# Plasmodium berghei PBANKA_1309900 – M17 leucyl aminopeptidase, putative

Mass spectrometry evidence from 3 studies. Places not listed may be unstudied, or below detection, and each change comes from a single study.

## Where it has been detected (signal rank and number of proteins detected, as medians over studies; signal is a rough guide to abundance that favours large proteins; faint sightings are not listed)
• zygotes — #91 of 1200 (1 study)
• schizonts — #1200 of 1800 (1 study)
• salivary gland (Anopheles gambiae with Plasmodium berghei) — #1700 of 3000 (1 study)

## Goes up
• salivary glands of adult female Anopheles gambiae mosquitoes | Plasmodium berghei infection vs uninfected | quantified only in P. berghei infected (n=3)